**Serum metabolites of streptozotocin-treated versus vehicle-treated male mice (Mus musculus) at 10 weeks of age on a high-fat diet**

Male mice received streptozotocin or vehicle at 15 days of age, and all were fed a high-fat diet from 4 weeks of age. In the streptozotocin-treated STAM mice, this combination drives steatohepatitis with developing fibrosis by around this age. Serum was drawn at ZT8 by cardiac puncture and profiled by untargeted LC-MS.

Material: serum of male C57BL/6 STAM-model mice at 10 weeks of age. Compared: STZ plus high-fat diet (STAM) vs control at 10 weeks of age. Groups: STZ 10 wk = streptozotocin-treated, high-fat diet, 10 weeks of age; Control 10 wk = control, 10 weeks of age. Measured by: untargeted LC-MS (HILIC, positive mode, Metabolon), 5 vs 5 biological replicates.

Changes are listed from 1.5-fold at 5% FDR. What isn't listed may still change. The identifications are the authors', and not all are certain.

Of 634 compounds tested, 68 were higher and 36 lower in “STZ 10 wk” than in “Control 10 wk”.

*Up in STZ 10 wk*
  CAR 18:0; 4.2-fold, 5/5 agree, q=4e-05
  HexCer 18:1;O2/18:0; 4-fold, 5/5 agree, q=6e-05
  gamma-Glutamylmethionine; 2.9-fold, 5/5 agree, q=0.04
  gamma-Tocopherol or beta-Tocopherol; 2.9-fold, 5/5 agree, q=0.01
  Phenyllactic acid; 2.8-fold, 5/5 agree, q=6e-05
  SM 36:0;O2 (tentative); 2.7-fold, 5/5 agree, q=0.0009
  3-(4-Hydroxyphenyl)lactic acid; 2.7-fold, 5/5 agree, q=0.0007
  gamma-Glutamylalanine; 2.7-fold, 5/5 agree, q=0.0007
  CAR 20:0 (tentative); 2.6-fold, 5/5 agree, q=0.0003
  N-Acetylhomocitrulline; 2.6-fold, 5/5 agree, q=0.005
  Cer 18:0;O2/16:0; 2.5-fold, 5/5 agree, q=0.03
  4-Hydroxyphenylacetic acid sulfate; 2.4-fold, 5/5 agree, q=0.004
  DG 16:0_22:6 (tentative); 2.4-fold, 5/5 agree, q=0.003
  CAR 17:0 (tentative); 2.4-fold, 5/5 agree, q=0.0003
  CAR 20:1 (tentative); 2.4-fold, 5/5 agree, q=0.0007
  Cer 18:1;O2/18:0 (tentative); 2.4-fold, 5/5 agree, q=0.001
  Isovalerylglycine; 2.3-fold, 5/5 agree, q=0.02
  Phenol sulfate; 2.3-fold, 5/5 agree, q=0.01
  CAR 14:0; 2.3-fold, 5/5 agree, q=0.001
  CAR 16:0; 2.3-fold, 5/5 agree, q=0.0007
  Fructosyllysine; 2.3-fold, 5/5 agree, q=0.03
  Picolinic acid; 2.3-fold, 5/5 agree, q=0.04
  4-Acetamidobutanoic acid; 2.2-fold, 5/5 agree, q=0.02
  Guanosine; 2.2-fold, 5/5 agree, q=0.04
  1-Ribosylimidazoleacetic acid (tentative); 2.2-fold, 5/5 agree, q=0.0008
  Sarcosine; 2.2-fold, 5/5 agree, q=0.03
  gamma-Glutamylcitrulline (tentative); 2.1-fold, 5/5 agree, q=0.04
  CAR 16:1 (tentative); 2.1-fold, 5/5 agree, q=0.003
  CAR 15:0 (tentative); 2.1-fold, 5/5 agree, q=0.0007
  Cytosine; 2.1-fold, 5/5 agree, q=0.04
  Campesterol; 2.1-fold, 5/5 agree, q=0.03
  HexCer 18:1;O2/16:0; 2-fold, 5/5 agree, q=0.001
  DG 18:0_18:2 (tentative); 2-fold, 5/5 agree, q=0.007
  DG 16:0_18:1 (tentative); 2-fold, 5/5 agree, q=0.008
  CAR 18:1; 1.9-fold, 5/5 agree, q=0.001
  Mannonic acid (tentative); 1.9-fold, 5/5 agree, q=0.02
  CAR 20:2 (tentative); 1.9-fold, 5/5 agree, q=0.0009
  N4-Acetylcytidine; 1.9-fold, 5/5 agree, q=0.003
  1-Methyl-4-imidazoleacetic acid; 1.9-fold, 5/5 agree, q=0.003
  Indoxyl sulfate; 1.8-fold, 5/5 agree, q=0.007
  Ribonic acid; 1.8-fold, 5/5 agree, q=0.04
  Indolelactic acid; 1.8-fold, 5/5 agree, q=0.005
  Gluconic acid; 1.8-fold, 5/5 agree, q=0.02
  CAR 18:2 (tentative); 1.8-fold, 5/5 agree, q=0.003
  N-Acetylcitrulline; 1.8-fold, 5/5 agree, q=0.03
  gamma-Glutamylphenylalanine; 1.8-fold, 5/5 agree, q=0.04
  N-Acetylhistidine; 1.8-fold, 5/5 agree, q=0.03
  Imidazoleacetic acid; 1.8-fold, 5/5 agree, q=0.003
  Orotic acid; 1.8-fold, 5/5 agree, q=0.006
  DG 18:1_18:2; 1.8-fold, 5/5 agree, q=0.005
  DG 34:3 (tentative); 1.7-fold, 5/5 agree, q=0.04
  Dimethylglycine; 1.7-fold, 5/5 agree, q=0.02
  N-Acetylleucine; 1.7-fold, 5/5 agree, q=0.05
  Cholesterol; 1.7-fold, 5/5 agree, q=0.008
  gamma-Glutamylthreonine; 1.7-fold, 5/5 agree, q=0.01
  gamma-Glutamylvaline; 1.6-fold, 5/5 agree, q=0.02
  DG 16:0_18:2 (tentative); 1.6-fold, 5/5 agree, q=0.002
  DG 18:1_18:1 (tentative); 1.6-fold, 5/5 agree, q=0.008
  Lyxonic acid; 1.6-fold, 5/5 agree, q=0.01
  gamma-Glutamylhistidine; 1.6-fold, 5/5 agree, q=0.03
  gamma-Glutamylisoleucine (tentative); 1.6-fold, 5/5 agree, q=0.05
  2-Hydroxyisovaleric acid; 1.6-fold, 5/5 agree, q=0.004
  HexCer 18:1;O2/24:1 (tentative); 1.6-fold, 5/5 agree, q=0.03
  2-Hydroxybutyric acid or 2-Hydroxyisobutyric acid; 1.6-fold, 5/5 agree, q=0.008
  Homocitrulline; 1.6-fold, 5/5 agree, q=0.03
  Allantoic acid; 1.5-fold, 5/5 agree, q=0.01
  O-Sulfotyrosine; 1.5-fold, 5/5 agree, q=0.02
  N-Stearoyltaurine; 1.5-fold, 5/5 agree, q=0.008

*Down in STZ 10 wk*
  1,5-Anhydroglucitol; 14-fold, 5/5 agree, q=0.008
  Trigonelline; 11-fold, 5/5 agree, q=6e-05
  Cinnamoylglycine; 3.4-fold, 5/5 agree, q=0.001
  SM 39:2;O2 (tentative); 3-fold, 5/5 agree, q=0.007
  12,13-DiHOME; 2.9-fold, 5/5 agree, q=0.03
  Biliverdin; 2.6-fold, 5/5 agree, q=0.03
  Ergothioneine; 2.6-fold, 5/5 agree, q=0.02
  Glycolic acid; 2.4-fold, 5/5 agree, q=0.005
  Succinylcarnitine; 2.2-fold, 5/5 agree, q=0.03
  N-Acetylglucosamine 6-phosphate; 2.2-fold, 5/5 agree, q=0.02
  Xanthosine; 2.1-fold, 5/5 agree, q=0.03
  2-Hydroxyarachidic acid (tentative); 1.9-fold, 5/5 agree, q=0.007
  9,10-DiHOME; 1.9-fold, 5/5 agree, q=0.05
  Linoleoyl ethanolamide; 1.9-fold, 5/5 agree, q=0.03
  Nicotinamide; 1.8-fold, 5/5 agree, q=0.008
  2-Hydroxylauric acid; 1.8-fold, 5/5 agree, q=0.02
  2-Aminooctanoic acid; 1.8-fold, 5/5 agree, q=0.004
  Glycerol; 1.8-fold, 5/5 agree, q=0.04
  Cytidine; 1.8-fold, 5/5 agree, q=0.008
  FA 12:1; 1.8-fold, 5/5 agree, q=0.004
  CMP; 1.8-fold, 5/5 agree, q=0.02
  7alpha-Hydroxy-3-oxo-4-cholestenoic acid; 1.8-fold, 5/5 agree, q=0.003
  SM 41:2;O2 (tentative); 1.7-fold, 5/5 agree, q=0.01
  LPC 18:3 (tentative); 1.7-fold, 5/5 agree, q=0.01
  3-Hydroxyoleic acid (tentative); 1.7-fold, 5/5 agree, q=0.03
  Succinic acid; 1.7-fold, 5/5 agree, q=0.03
  PC P-16:0/18:2 (tentative); 1.7-fold, 5/5 agree, q=0.004
  PE P-16:0/18:1 (tentative); 1.7-fold, 5/5 agree, q=0.01
  16-Hydroxypalmitic acid; 1.6-fold, 5/5 agree, q=0.03
  Phosphoethanolamine; 1.6-fold, 5/5 agree, q=0.03
  5-Methylcytidine; 1.6-fold, 5/5 agree, q=0.03
  SM 33:1;O2 (tentative); 1.6-fold, 5/5 agree, q=0.01
  CAR 3:0;DC; 1.6-fold, 5/5 agree, q=0.03
  CAR 18:1;DC (tentative); 1.6-fold, 5/5 agree, q=0.01
  Eicosanedioic acid; 1.5-fold, 5/5 agree, q=0.04
  cis-3,4-Methyleneheptanoylcarnitine; 1.5-fold, 5/5 agree, q=0.02

Long-chain acylcarnitines are higher in treated mice, including CAR 14:0, 16:0, 18:0 and 20:0, as are two ceramides and a hexosylceramide. This may point to altered fatty acid oxidation. 1,5-Anhydroglucitol remains strongly reduced, in line with persistent hyperglycaemia.